Homo sapiens Serine protease 27 (PRSS27) [Q9BQR3]

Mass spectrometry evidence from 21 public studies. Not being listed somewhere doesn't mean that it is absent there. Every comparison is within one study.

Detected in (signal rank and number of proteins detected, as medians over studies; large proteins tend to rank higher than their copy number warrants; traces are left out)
  vagina (microbial community with Homo sapiens) | no. 160 of 520 (1 study)
  stratum corneum | no. 830 of 3500 (1 study)
  saliva | no. 420 of 900 (5 studies, 270 to 550)
  sputum | no. 550 of 1500 (2 studies, 500 to 600)
  uterine fluid | no. 880 of 2400 (1 study)
  amniotic fluid | no. 780 of 1800 (1 study)
  urine | no. 900 of 2200 (3 studies, 880 to 1500)
  esophageal epithelium | no. 1400 of 2500 (1 study)
  skin organoid epidermis | no. 2400 of 7100 (1 study)
  esophagus | no. 1800 of 3400 (3 studies, 740 to 1900)
  organotypic epidermis | no. 3700 of 6700 (1 study)

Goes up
  about 31-33 weeks vs about 20 weeks of gestation [albumin-depleted amniotic fluid from pregnant women]: 2× (n=7)
  about 31-33 weeks vs about 26 weeks of gestation [albumin-depleted amniotic fluid from pregnant women]: 1.6× (n=7)

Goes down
  active eosinophilic esophagitis vs controls without active disease [esophageal biopsies from people]: 1.7× (n=15)